ZMO0746 SH3-like domain-containing protein in Zymomonas mobilis

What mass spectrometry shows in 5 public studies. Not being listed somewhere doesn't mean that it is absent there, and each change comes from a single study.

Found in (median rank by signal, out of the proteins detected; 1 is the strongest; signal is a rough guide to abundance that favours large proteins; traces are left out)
cultured cells [no. 920 of 1500 (4 studies, 850 to 990)]

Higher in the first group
cellobiose-adapted growth vs glucose growth [cell pellets of Zymomonas mobilis ZM4 expressing Caulobacter crescentus glycosyl hydrolase GH3]: 1.9-fold (n=3)
sucrose-adapted growth vs glucose growth [cell pellets of Zymomonas mobilis ZM4 expressing Caulobacter crescentus glycosyl hydrolase GH3]: 1.9-fold (n=3)

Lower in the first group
cellobiose-adapted growth vs glucose growth [extracellular fraction (culture supernatant) of Zymomonas mobilis ZM4 expressing Caulobacter crescentus glycosyl hydrolase GH3]: 4.4-fold (n=3)
sucrose-adapted growth vs glucose growth [extracellular fraction (culture supernatant) of Zymomonas mobilis ZM4 expressing Caulobacter crescentus glycosyl hydrolase GH3]: 2.8-fold (n=3)
100% hydrolysate vs minimal medium [Zymomonas mobilis ZM4 cultures grown anaerobically]: 1.9-fold (n=3)
0.15 M isobutanol vs untreated minimal medium [Zymomonas mobilis ZM4 cultures grown anaerobically]: 1.5-fold (n=4)